Phosphosite changes in human HCT116 cells after 30 minutes of Salmonella infection (rows 1–202 of 2029)

Human HCT116 colorectal carcinoma cells were infected with Salmonella for 30 minutes and compared with uninfected cells labelled with a different SILAC isotope. During invasion, Salmonella type III secretion effectors trigger actin remodelling and activate host MAP kinase and NF-kappaB signalling. Phosphopeptides were enriched on titanium dioxide.

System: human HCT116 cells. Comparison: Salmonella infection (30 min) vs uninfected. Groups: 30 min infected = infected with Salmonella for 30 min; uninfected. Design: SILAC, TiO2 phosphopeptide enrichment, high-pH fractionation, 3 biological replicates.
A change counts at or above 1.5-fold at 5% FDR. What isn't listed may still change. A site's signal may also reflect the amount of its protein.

Of 8632 phosphorylation sites tested, 1164 were higher and 865 lower in “30 min infected” than in “uninfected”.

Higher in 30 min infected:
{"gene": "NUP214", "site": "T1021", "accession": "P35658", "description": "Nuclear pore complex protein Nup214", "fold": "15x"}
{"gene": "KIDINS220", "site": "S1633", "accession": "Q9ULH0", "description": "Kinase D-interacting substrate of 220 kDa", "fold": "13x"}
{"gene": "ARVCF", "site": "S864", "accession": "O00192", "description": "Armadillo repeat protein deleted in velo-cardio-facial syndrome", "fold": "13x"}
{"gene": "MAPK8", "site": "Y185", "accession": "P45983", "description": "Mitogen-activated protein kinase 8", "fold": "13x"}
{"gene": "RAB7A", "site": "S72", "accession": "P51149", "description": "Ras-related protein Rab-7a", "fold": "11x"}
{"gene": "HSPB1", "site": "S15", "accession": "P04792", "description": "Heat shock protein beta-1", "fold": "9.4x"}
{"gene": "NEDD1", "site": "S411", "accession": "Q8NHV4", "description": "Protein NEDD1", "fold": "9.2x"}
{"gene": "MAPK14", "site": "T180", "accession": "Q16539", "description": "Mitogen-activated protein kinase 14", "fold": "9.2x"}
{"gene": "MAPK14", "site": "Y182", "accession": "Q16539", "description": "Mitogen-activated protein kinase 14", "fold": "9.2x"}
{"gene": "TANK", "site": "S228", "accession": "Q92844", "description": "TRAF family member-associated NF-kappa-B activator", "fold": "8.8x"}
{"gene": "MTF2", "site": "S513", "accession": "Q9Y483", "description": "Metal-response element-binding transcription factor 2", "fold": "8.6x"}
{"gene": "TSC2", "site": "S1364", "accession": "P49815", "description": "Tuberin", "fold": "8.4x"}
{"gene": "RIPK1", "site": "S320", "accession": "Q13546", "description": "Receptor-interacting serine/threonine-protein kinase 1", "fold": "8.4x"}
{"gene": "YWHAZ", "site": "S210", "accession": "P63104", "description": "14-3-3 protein zeta/delta", "fold": "8.2x"}
{"gene": "EDC4", "site": "S3", "accession": "Q6P2E9", "description": "Enhancer of mRNA-decapping protein 4", "fold": "8.2x"}
{"gene": "CEP170", "site": "S667", "accession": "Q5SW79", "description": "Centrosomal protein of 170 kDa", "fold": "8x"}
{"gene": "KRT8", "site": "S404", "accession": "P05787", "description": "Keratin, type II cytoskeletal 8", "fold": "8x"}
{"gene": "TRIM28", "site": "T541", "accession": "Q13263", "description": "Transcription intermediary factor 1-beta", "fold": "8x"}
{"gene": "PSMD11", "site": "S14", "accession": "O00231", "description": "26S proteasome non-ATPase regulatory subunit 11", "fold": "7.9x"}
{"gene": "GABPA", "site": "S303", "accession": "Q06546", "description": "GA-binding protein alpha chain", "fold": "7.8x"}
{"gene": "PRRC2A", "site": "S166", "accession": "P48634", "description": "Protein PRRC2A", "fold": "7.7x"}
{"gene": "NELFE", "site": "S51", "accession": "P18615", "description": "Negative elongation factor E", "fold": "7.7x"}
{"gene": "PHLDA2", "site": "S3", "accession": "Q53GA4", "description": "Pleckstrin homology-like domain family A member 2", "fold": "7.4x"}
{"gene": "NELFE", "site": "S49", "accession": "P18615", "description": "Negative elongation factor E", "fold": "7.3x"}
{"gene": "CRK", "site": "S125", "accession": "P46108", "description": "Adapter molecule crk", "fold": "7.3x"}
{"gene": "TANK", "site": "S225", "accession": "Q92844", "description": "TRAF family member-associated NF-kappa-B activator", "fold": "7.1x"}
{"gene": "FOXO3", "site": "S439", "accession": "O43524", "description": "Forkhead box protein O3", "fold": "7.1x"}
{"gene": "TRRAP", "site": "S2077", "accession": "Q9Y4A5", "description": "Transformation/transcription domain-associated protein", "fold": "7x"}
{"gene": "PRKRA", "site": "S167", "accession": "O75569", "description": "Interferon-inducible double-stranded RNA-dependent protein kinase activator A", "fold": "6.9x"}
{"gene": "EPS15L1", "site": "S377", "accession": "Q9UBC2", "description": "Epidermal growth factor receptor substrate 15-like 1", "fold": "6.8x"}
{"gene": "YWHAE", "site": "S213", "accession": "P62258", "description": "14-3-3 protein epsilon", "fold": "6.7x"}
{"gene": "RAB3GAP2", "site": "S450", "accession": "Q9H2M9", "description": "Rab3 GTPase-activating protein non-catalytic subunit", "fold": "6.7x"}
{"gene": "EDC4", "site": "S6", "accession": "Q6P2E9", "description": "Enhancer of mRNA-decapping protein 4", "fold": "6.6x"}
{"gene": "PAK2", "site": "S58", "accession": "Q13177", "description": "Serine/threonine-protein kinase PAK 2", "fold": "6.6x"}
{"gene": "GORASP2", "site": "S214", "accession": "Q9H8Y8", "description": "Golgi reassembly-stacking protein 2", "fold": "6.6x"}
{"gene": "IKBKG", "site": "S43", "accession": "Q9Y6K9", "description": "NF-kappa-B essential modulator", "fold": "6.6x"}
{"gene": "WAC", "site": "T293", "accession": "Q9BTA9", "description": "WW domain-containing adapter protein with coiled-coil", "fold": "6.5x"}
{"gene": "AHNAK", "site": "S5552", "accession": "Q09666", "description": "Neuroblast differentiation-associated protein AHNAK", "fold": "6.4x"}
{"gene": "QSER1", "site": "S615", "accession": "Q2KHR3", "description": "Glutamine and serine-rich protein 1", "fold": "6.3x"}
{"gene": "PKP4", "site": "T412", "accession": "Q99569", "description": "Plakophilin-4", "fold": "6.3x"}
{"gene": "TOM1", "site": "S355", "accession": "O60784", "description": "Target of Myb1 membrane trafficking protein", "fold": "6.3x"}
{"gene": "TACC1", "site": "S153", "accession": "O75410", "description": "Transforming acidic coiled-coil-containing protein 1", "fold": "6.3x"}
{"gene": "PLEKHA1", "site": "S380", "accession": "Q9HB21", "description": "Pleckstrin homology domain-containing family A member 1", "fold": "6.3x"}
{"gene": "RPS20", "site": "T9", "accession": "P60866", "description": "Small ribosomal subunit protein uS10", "fold": "6.3x"}
{"gene": "ATF3", "site": "T162", "accession": "P18847", "description": "Cyclic AMP-dependent transcription factor ATF-3", "fold": "6.2x"}
{"gene": "TANK", "site": "S126", "accession": "Q92844", "description": "TRAF family member-associated NF-kappa-B activator", "fold": "6.2x"}
{"gene": "COG3", "site": "S663", "accession": "Q96JB2", "description": "Conserved oligomeric Golgi complex subunit 3", "fold": "6.1x"}
{"gene": "KIAA1671", "site": "S508", "accession": "Q9BY89", "description": "Uncharacterized protein KIAA1671", "fold": "6x"}
{"gene": "SQSTM1", "site": "S306", "accession": "Q13501", "description": "Sequestosome-1", "fold": "6x"}
{"gene": "LRBA", "site": "S1488", "accession": "P50851", "description": "Lipopolysaccharide-responsive and beige-like anchor protein", "fold": "5.9x"}
{"gene": "JPT1", "site": "S92", "accession": "Q9UK76", "description": "Jupiter microtubule associated homolog 1", "fold": "5.9x"}
{"gene": "SNX17", "site": "S434", "accession": "Q15036", "description": "Sorting nexin-17", "fold": "5.6x"}
{"gene": "UBR2", "site": "S734", "accession": "Q8IWV8", "description": "E3 ubiquitin-protein ligase UBR2", "fold": "5.6x"}
{"gene": "KMT2A", "site": "S2196", "accession": "Q03164", "description": "Histone-lysine N-methyltransferase 2A", "fold": "5.6x"}
{"gene": "NELFA", "site": "T277", "accession": "Q9H3P2", "description": "Negative elongation factor A", "fold": "5.5x"}
{"gene": "TANK", "site": "S384", "accession": "Q92844", "description": "TRAF family member-associated NF-kappa-B activator", "fold": "5.5x"}
{"gene": "KRT18", "site": "S398", "accession": "P05783", "description": "Keratin, type I cytoskeletal 18", "fold": "5.5x"}
{"gene": "EDC4", "site": "S583", "accession": "Q6P2E9", "description": "Enhancer of mRNA-decapping protein 4", "fold": "5.4x"}
{"gene": "WASF2", "site": "S298", "accession": "Q9Y6W5", "description": "Actin-binding protein WASF2", "fold": "5.3x"}
{"gene": "SPAG9", "site": "S272", "accession": "O60271", "description": "C-Jun-amino-terminal kinase-interacting protein 4", "fold": "5.3x"}
{"gene": "OTUD4", "site": "S893", "accession": "Q01804", "description": "OTU domain-containing protein 4", "fold": "5.3x"}
{"gene": "UBXN2B", "site": "S56 and/or T59", "accession": "Q14CS0", "description": "UBX domain-containing protein 2B", "fold": "5.3x"}
{"gene": "TSC2", "site": "S1346", "accession": "P49815", "description": "Tuberin", "fold": "5.2x"}
{"gene": "DYNC1LI1", "site": "T513", "accession": "Q9Y6G9", "description": "Cytoplasmic dynein 1 light intermediate chain 1", "fold": "5.2x"}
{"gene": "RHBDF2", "site": "S113", "accession": "Q6PJF5", "description": "Inactive rhomboid protein 2", "fold": "5.2x"}
{"gene": "FAM21C", "site": "T741", "accession": "J3KP36", "description": "WASH complex subunit FAM21C", "fold": "5.1x"}
{"gene": "SRRM2", "site": "T2289", "accession": "Q9UQ35", "description": "Serine/arginine repetitive matrix protein 2", "fold": "5.1x"}
{"gene": "SPAG9", "site": "T292", "accession": "O60271", "description": "C-Jun-amino-terminal kinase-interacting protein 4", "fold": "5.1x"}
{"gene": "NDRG1", "site": "T340", "accession": "Q92597", "description": "Protein NDRG1", "fold": "5.1x"}
{"gene": "FOXO3", "site": "S413", "accession": "O43524", "description": "Forkhead box protein O3", "fold": "5.1x"}
{"gene": "XPO1", "site": "S1055", "accession": "O14980", "description": "Exportin-1", "fold": "5.1x"}
{"gene": "WASL", "site": "S430", "accession": "O00401", "description": "Actin nucleation-promoting factor WASL", "fold": "5x"}
{"gene": "BOD1L1", "site": "T658", "accession": "Q8NFC6", "description": "Biorientation of chromosomes in cell division protein 1-like 1", "fold": "5x"}
{"gene": "RNF31", "site": "S383", "accession": "Q96EP0", "description": "E3 ubiquitin-protein ligase RNF31", "fold": "5x"}
{"gene": "PNN", "site": "S66", "accession": "Q9H307", "description": "Pinin", "fold": "5x"}
{"gene": "MKI67", "site": "S3041", "accession": "P46013", "description": "Proliferation marker protein Ki-67", "fold": "4.9x"}
{"gene": "TXLNG", "site": "S105", "accession": "Q9NUQ3", "description": "Gamma-taxilin", "fold": "4.9x"}
{"gene": "MAP1S", "site": "S741", "accession": "Q66K74", "description": "Microtubule-associated protein 1S", "fold": "4.9x"}
{"gene": "ACIN1", "site": "T563", "accession": "Q9UKV3", "description": "Apoptotic chromatin condensation inducer in the nucleus", "fold": "4.9x"}
{"gene": "UTP14A", "site": "S437", "accession": "Q9BVJ6", "description": "U3 small nucleolar RNA-associated protein 14 homolog A", "fold": "4.9x"}
{"gene": "PLEKHA5", "site": "S937", "accession": "Q9HAU0", "description": "Pleckstrin homology domain-containing family A member 5", "fold": "4.8x"}
{"gene": "PPP1R9B", "site": "S100", "accession": "Q96SB3", "description": "Neurabin-2", "fold": "4.8x"}
{"gene": "DOCK7", "site": "S964", "accession": "Q96N67", "description": "Dedicator of cytokinesis protein 7", "fold": "4.8x"}
{"gene": "UBE4B", "site": "S31", "accession": "O95155", "description": "Ubiquitin conjugation factor E4 B", "fold": "4.7x"}
{"gene": "CDC23", "site": "T562", "accession": "Q9UJX2", "description": "Cell division cycle protein 23 homolog", "fold": "4.7x"}
{"gene": "SHTN1", "site": "S249", "accession": "A0MZ66", "description": "Shootin-1", "fold": "4.7x"}
{"gene": "TWF1", "site": "S143", "accession": "Q12792", "description": "Twinfilin-1", "fold": "4.7x"}
{"gene": "KIAA1671", "site": "S284", "accession": "Q9BY89", "description": "Uncharacterized protein KIAA1671", "fold": "4.6x"}
{"gene": "TECPR2", "site": "T726", "accession": "O15040", "description": "Tectonin beta-propeller repeat-containing protein 2", "fold": "4.6x"}
{"gene": "CUX1", "site": "S1296", "accession": "P39880-6", "description": "Homeobox protein cut-like 1", "fold": "4.6x"}
{"gene": "ILF3", "site": "T504", "accession": "Q12906", "description": "Interleukin enhancer-binding factor 3", "fold": "4.6x"}
{"gene": "NUDCD1", "site": "S388", "accession": "Q96RS6", "description": "NudC domain-containing protein 1", "fold": "4.6x"}
{"gene": "NUDCD1", "site": "T387", "accession": "Q96RS6", "description": "NudC domain-containing protein 1", "fold": "4.6x"}
{"gene": "PLEK2", "site": "S120", "accession": "Q9NYT0", "description": "Pleckstrin-2", "fold": "4.6x"}
{"gene": "CLTA", "site": "S105", "accession": "P09496", "description": "Clathrin light chain A", "fold": "4.6x"}
{"gene": "PDXDC1", "site": "S786", "accession": "Q6P996", "description": "Pyridoxal-dependent decarboxylase domain-containing protein 1", "fold": "4.6x"}
{"gene": "NOP2", "site": "S58", "accession": "P46087", "description": "28S rRNA (cytosine(4447)-C(5))-methyltransferase", "fold": "4.5x"}
{"gene": "DBN1", "site": "T346", "accession": "Q16643", "description": "Drebrin", "fold": "4.5x"}
{"gene": "NCKIPSD", "site": "S122", "accession": "Q9NZQ3", "description": "NCK-interacting protein with SH3 domain", "fold": "4.5x"}
{"gene": "SNX17", "site": "S440", "accession": "Q15036", "description": "Sorting nexin-17", "fold": "4.5x"}
{"gene": "ZNF507", "site": "S404", "accession": "Q8TCN5", "description": "Zinc finger protein 507", "fold": "4.5x"}

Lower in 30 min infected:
{"symbol": "PALM", "residue": "T145", "accession": "O75781", "protein_name": "Paralemmin-1", "fold": "7.6x"}
{"symbol": "PALM", "residue": "T141", "accession": "O75781", "protein_name": "Paralemmin-1", "fold": "7.6x"}
{"symbol": "SRGAP1", "residue": "S932", "accession": "Q7Z6B7", "protein_name": "SLIT-ROBO Rho GTPase-activating protein 1", "fold": "7.4x"}
{"symbol": "ARHGEF17", "residue": "S914", "accession": "Q96PE2", "protein_name": "Rho guanine nucleotide exchange factor 17", "fold": "6.3x"}
{"symbol": "TBC1D10B", "residue": "S687", "accession": "Q4KMP7", "protein_name": "TBC1 domain family member 10B", "fold": "6.1x"}
{"symbol": "AMOTL1", "residue": "T902", "accession": "Q8IY63", "protein_name": "Angiomotin-like protein 1", "fold": "5.9x"}
{"symbol": "AMOTL1", "residue": "S906", "accession": "Q8IY63", "protein_name": "Angiomotin-like protein 1", "fold": "5.9x"}
{"symbol": "SEPTIN9", "residue": "T49", "accession": "Q9UHD8", "protein_name": "Septin-9", "fold": "5.2x"}
{"symbol": "SRGAP2", "residue": "S916", "accession": "O75044", "protein_name": "SLIT-ROBO Rho GTPase-activating protein 2", "fold": "5.1x"}
{"symbol": "HMGA1", "residue": "T53", "accession": "P17096", "protein_name": "High mobility group protein HMG-I/HMG-Y", "fold": "4.8x"}
{"symbol": "EPB41L1", "residue": "T550", "accession": "Q9H4G0", "protein_name": "Band 4.1-like protein 1", "fold": "4.5x"}
{"symbol": "PLEKHG1", "residue": "S497", "accession": "Q9ULL1", "protein_name": "Pleckstrin homology domain-containing family G member 1", "fold": "4.5x"}
{"symbol": "EPB41L1", "residue": "S546", "accession": "Q9H4G0", "protein_name": "Band 4.1-like protein 1", "fold": "4.4x"}
{"symbol": "MARK2", "residue": "S390", "accession": "Q7KZI7", "protein_name": "Serine/threonine-protein kinase MARK2", "fold": "4.4x"}
{"symbol": "AGAP3", "residue": "T324", "accession": "Q96P47", "protein_name": "Arf-GAP with GTPase, ANK repeat and PH domain-containing protein 3", "fold": "4.4x"}
{"symbol": "SFPQ", "residue": "T226", "accession": "P23246", "protein_name": "Splicing factor, proline- and glutamine-rich", "fold": "4.4x"}
{"symbol": "ABLIM1", "residue": "S458", "accession": "O14639", "protein_name": "Actin-binding LIM protein 1", "fold": "4.2x"}
{"symbol": "CTTNBP2NL", "residue": "S568", "accession": "Q9P2B4", "protein_name": "CTTNBP2 N-terminal-like protein", "fold": "4.1x"}
{"symbol": "PPP1R13L", "residue": "S183", "accession": "Q8WUF5", "protein_name": "RelA-associated inhibitor", "fold": "4.1x"}
{"symbol": "PPP1R13L", "residue": "S187", "accession": "Q8WUF5", "protein_name": "RelA-associated inhibitor", "fold": "4.1x"}
{"symbol": "WIZ", "residue": "S1134", "accession": "O95785", "protein_name": "Protein Wiz", "fold": "4x"}
{"symbol": "LIMK1", "residue": "S310", "accession": "P53667", "protein_name": "LIM domain kinase 1", "fold": "4x"}
{"symbol": "ATAT1", "residue": "S315", "accession": "Q5SQI0", "protein_name": "Alpha-tubulin N-acetyltransferase 1", "fold": "3.9x"}
{"symbol": "ROCK2", "residue": "S1361", "accession": "O75116", "protein_name": "Rho-associated protein kinase 2", "fold": "3.8x"}
{"symbol": "PHLDA2", "residue": "S144", "accession": "Q53GA4", "protein_name": "Pleckstrin homology-like domain family A member 2", "fold": "3.8x"}
{"symbol": "STIM1", "residue": "S575", "accession": "Q13586", "protein_name": "Stromal interaction molecule 1", "fold": "3.8x"}
{"symbol": "ZYX", "residue": "S259", "accession": "Q15942", "protein_name": "Zyxin", "fold": "3.8x"}
{"symbol": "H1-4", "residue": "T18", "accession": "P10412", "protein_name": "Histone H1.4", "fold": "3.7x"}
{"symbol": "INTS9", "residue": "S564", "accession": "Q9NV88", "protein_name": "Integrator complex subunit 9", "fold": "3.7x"}
{"symbol": "BCAR3", "residue": "S375", "accession": "O75815", "protein_name": "Breast cancer anti-estrogen resistance protein 3", "fold": "3.6x"}
{"symbol": "PHACTR4", "residue": "S147", "accession": "Q8IZ21", "protein_name": "Phosphatase and actin regulator 4", "fold": "3.6x"}
{"symbol": "PHACTR4", "residue": "S150", "accession": "Q8IZ21", "protein_name": "Phosphatase and actin regulator 4", "fold": "3.6x"}
{"symbol": "MKI67", "residue": "S2299", "accession": "P46013", "protein_name": "Proliferation marker protein Ki-67", "fold": "3.6x"}
{"symbol": "OSBPL10", "residue": "S201", "accession": "Q9BXB5", "protein_name": "Oxysterol-binding protein-related protein 10", "fold": "3.6x"}
{"symbol": "FCHO2", "residue": "S387", "accession": "Q0JRZ9", "protein_name": "F-BAR domain only protein 2", "fold": "3.5x"}
{"symbol": "ANKRD17", "residue": "S1940", "accession": "O75179", "protein_name": "Ankyrin repeat domain-containing protein 17", "fold": "3.5x"}
{"symbol": "PPP1R13L", "residue": "S395", "accession": "Q8WUF5", "protein_name": "RelA-associated inhibitor", "fold": "3.5x"}
{"symbol": "PEAK1", "residue": "S1217", "accession": "Q9H792", "protein_name": "Inactive tyrosine-protein kinase PEAK1", "fold": "3.5x"}
{"symbol": "WEE1", "residue": "T190", "accession": "P30291", "protein_name": "Wee1-like protein kinase", "fold": "3.5x"}
{"symbol": "WEE1", "residue": "T187", "accession": "P30291", "protein_name": "Wee1-like protein kinase", "fold": "3.5x"}
{"symbol": "MTA1", "residue": "S576", "accession": "Q13330", "protein_name": "Metastasis-associated protein MTA1", "fold": "3.5x"}
{"symbol": "FCHO2", "residue": "T385", "accession": "Q0JRZ9", "protein_name": "F-BAR domain only protein 2", "fold": "3.5x"}
{"symbol": "APPL1", "residue": "S401", "accession": "Q9UKG1", "protein_name": "DCC-interacting protein 13-alpha", "fold": "3.5x"}
{"symbol": "TCOF1", "residue": "T983", "accession": "Q13428", "protein_name": "Treacle protein", "fold": "3.4x"}
{"symbol": "LSM14A", "residue": "S183", "accession": "Q8ND56", "protein_name": "Protein LSM14 homolog A", "fold": "3.4x"}
{"symbol": "DMXL1", "residue": "T1900", "accession": "Q9Y485", "protein_name": "DmX-like protein 1", "fold": "3.4x"}
{"symbol": "PPP1R13L", "residue": "S158", "accession": "Q8WUF5", "protein_name": "RelA-associated inhibitor", "fold": "3.4x"}
{"symbol": "PAK6", "residue": "S351", "accession": "Q9NQU5", "protein_name": "Serine/threonine-protein kinase PAK 6", "fold": "3.4x"}
{"symbol": "MTA1", "residue": "T564", "accession": "Q13330", "protein_name": "Metastasis-associated protein MTA1", "fold": "3.4x"}
{"symbol": "LASP1", "residue": "T104", "accession": "Q14847", "protein_name": "LIM and SH3 domain protein 1", "fold": "3.3x"}
{"symbol": "CDC6", "residue": "S45", "accession": "Q99741", "protein_name": "Cell division control protein 6 homolog", "fold": "3.3x"}
{"symbol": "CENPC", "residue": "T516", "accession": "Q03188", "protein_name": "Centromere protein C", "fold": "3.3x"}
{"symbol": "BAZ1B", "residue": "S349", "accession": "Q9UIG0", "protein_name": "Tyrosine-protein kinase BAZ1B", "fold": "3.3x"}
{"symbol": "PPFIA3", "residue": "S1164", "accession": "O75145", "protein_name": "Liprin-alpha-3", "fold": "3.3x"}
{"symbol": "REPS1", "residue": "S537", "accession": "Q96D71", "protein_name": "RalBP1-associated Eps domain-containing protein 1", "fold": "3.3x"}
{"symbol": "IRF2BPL", "residue": "S659", "accession": "Q9H1B7", "protein_name": "Probable E3 ubiquitin-protein ligase IRF2BPL", "fold": "3.3x"}
{"symbol": "ZYX", "residue": "T274", "accession": "Q15942", "protein_name": "Zyxin", "fold": "3.2x"}
{"symbol": "ESCO2", "residue": "S75", "accession": "Q56NI9", "protein_name": "N-acetyltransferase ESCO2", "fold": "3.2x"}
{"symbol": "REPS1", "residue": "S540", "accession": "Q96D71", "protein_name": "RalBP1-associated Eps domain-containing protein 1", "fold": "3.2x"}
{"symbol": "KIF13B", "residue": "S1644", "accession": "Q9NQT8", "protein_name": "Kinesin-like protein KIF13B", "fold": "3.2x"}
{"symbol": "PPP1R13L", "residue": "S358", "accession": "Q8WUF5", "protein_name": "RelA-associated inhibitor", "fold": "3.2x"}
{"symbol": "NHSL3", "residue": "S979", "accession": "Q9P206", "protein_name": "NHS-like protein 3", "fold": "3.2x"}
{"symbol": "ARHGAP11A", "residue": "S339", "accession": "Q6P4F7", "protein_name": "Rho GTPase-activating protein 11A", "fold": "3.2x"}
{"symbol": "RASAL2", "residue": "S739", "accession": "Q9UJF2", "protein_name": "Ras GTPase-activating protein nGAP", "fold": "3.2x"}
{"symbol": "GIPC1", "residue": "T238", "accession": "O14908", "protein_name": "PDZ domain-containing protein GIPC1", "fold": "3.2x"}
{"symbol": "FARP1", "residue": "S427", "accession": "Q9Y4F1", "protein_name": "FERM, RhoGEF and pleckstrin domain-containing protein 1", "fold": "3.1x"}
{"symbol": "ATXN2", "residue": "S624", "accession": "Q99700", "protein_name": "Ataxin-2", "fold": "3.1x"}
{"symbol": "PPP1R13L", "residue": "S357", "accession": "Q8WUF5", "protein_name": "RelA-associated inhibitor", "fold": "3.1x"}
{"symbol": "ERBIN", "residue": "S620", "accession": "Q96RT1", "protein_name": "Erbin", "fold": "3.1x"}
{"symbol": "RRM2", "residue": "T33", "accession": "P31350", "protein_name": "Ribonucleoside-diphosphate reductase subunit M2", "fold": "3.1x"}
{"symbol": "KIF22", "residue": "T463", "accession": "Q14807", "protein_name": "Kinesin-like protein", "fold": "3.1x"}
{"symbol": "KAT6A", "residue": "S420", "accession": "Q92794", "protein_name": "Histone acetyltransferase KAT6A", "fold": "3.1x"}
{"symbol": "SORBS3", "residue": "S395", "accession": "O60504", "protein_name": "Vinexin", "fold": "3.1x"}
{"symbol": "MAP4K4", "residue": "S715", "accession": "O95819", "protein_name": "Mitogen-activated protein kinase kinase kinase kinase 4", "fold": "3.1x"}
{"symbol": "LSM14A", "residue": "S182", "accession": "Q8ND56", "protein_name": "Protein LSM14 homolog A", "fold": "3.1x"}
{"symbol": "TTYH2", "residue": "S512", "accession": "Q9BSA4", "protein_name": "Protein tweety homolog", "fold": "3.1x"}
{"symbol": "TTYH2", "residue": "S504", "accession": "Q9BSA4", "protein_name": "Protein tweety homolog", "fold": "3.1x"}
{"symbol": "MBD1", "residue": "S297", "accession": "Q9UIS9", "protein_name": "Methyl-CpG-binding domain protein 1", "fold": "3x"}
{"symbol": "AHNAK", "residue": "S511", "accession": "Q09666", "protein_name": "Neuroblast differentiation-associated protein AHNAK", "fold": "3x"}
{"symbol": "DOCK7", "residue": "S900", "accession": "Q96N67", "protein_name": "Dedicator of cytokinesis protein 7", "fold": "3x"}
{"symbol": "ATXN2L", "residue": "S406", "accession": "Q8WWM7", "protein_name": "Ataxin-2-like protein", "fold": "3x"}
{"symbol": "MYBBP1A", "residue": "S1303", "accession": "Q9BQG0", "protein_name": "Myb-binding protein 1A", "fold": "3x"}
{"symbol": "ANLN", "residue": "T194", "accession": "Q9NQW6", "protein_name": "Anillin", "fold": "3x"}
{"symbol": "TNS1", "residue": "S1401", "accession": "Q9HBL0", "protein_name": "Tensin-1", "fold": "3x"}
{"symbol": "PPRC1", "residue": "S1063", "accession": "Q5VV67", "protein_name": "Peroxisome proliferator-activated receptor gamma coactivator-related protein 1", "fold": "3x"}
{"symbol": "EPS8L2", "residue": "T303", "accession": "Q9H6S3", "protein_name": "Epidermal growth factor receptor kinase substrate 8-like protein 2", "fold": "3x"}
{"symbol": "TJP1", "residue": "T354", "accession": "Q07157", "protein_name": "Tight junction protein ZO-1", "fold": "3x"}
{"symbol": "USP6NL", "residue": "S396", "accession": "Q92738", "protein_name": "USP6 N-terminal-like protein", "fold": "3x"}
{"symbol": "SMTN", "residue": "S304", "accession": "P53814", "protein_name": "Smoothelin", "fold": "3x"}
{"symbol": "LDLRAP1", "residue": "S14", "accession": "Q5SW96", "protein_name": "Low density lipoprotein receptor adapter protein 1", "fold": "2.9x"}
{"symbol": "ANKHD1", "residue": "S1670", "accession": "Q8IWZ3", "protein_name": "Ankyrin repeat and KH domain-containing protein 1", "fold": "2.9x"}
{"symbol": "PLEKHG3", "residue": "S76", "accession": "A1L390", "protein_name": "Pleckstrin homology domain-containing family G member 3", "fold": "2.9x"}
{"symbol": "PAK6", "residue": "S246", "accession": "Q9NQU5", "protein_name": "Serine/threonine-protein kinase PAK 6", "fold": "2.9x"}
{"symbol": "RALGPS2", "residue": "S308", "accession": "Q86X27", "protein_name": "Ras-specific guanine nucleotide-releasing factor RalGPS2", "fold": "2.9x"}
{"symbol": "RPRD2", "residue": "S909", "accession": "Q5VT52", "protein_name": "Regulation of nuclear pre-mRNA domain-containing protein 2", "fold": "2.9x"}
{"symbol": "USP6NL", "residue": "S391", "accession": "Q92738", "protein_name": "USP6 N-terminal-like protein", "fold": "2.9x"}
{"symbol": "TJP1", "residue": "S353", "accession": "Q07157", "protein_name": "Tight junction protein ZO-1", "fold": "2.9x"}
{"symbol": "WAC", "residue": "T457", "accession": "Q9BTA9", "protein_name": "WW domain-containing adapter protein with coiled-coil", "fold": "2.9x"}
{"symbol": "MAP4", "residue": "T585", "accession": "P27816", "protein_name": "Microtubule-associated protein 4", "fold": "2.9x"}
{"symbol": "ATXN2L", "residue": "S409", "accession": "Q8WWM7", "protein_name": "Ataxin-2-like protein", "fold": "2.9x"}
{"symbol": "MYC", "residue": "T73", "accession": "P01106", "protein_name": "Myc proto-oncogene protein", "fold": "2.9x"}

Rising sites include the dual activation-loop phosphorylation of p38 (MAPK14 T180/Y182), JNK1 Y185 and HSPB1 S15, a target of the p38-activated kinase MK2, together with RIPK1 S320 and TANK sites from the NF-kappaB pathway. Falling sites concentrate on Rho GTPase regulators and junction or cortical proteins such as SRGAP1, ARHGEF17, AMOTL1, paralemmin and band 4.1-like proteins, consistent with cytoskeletal rearrangement during bacterial entry.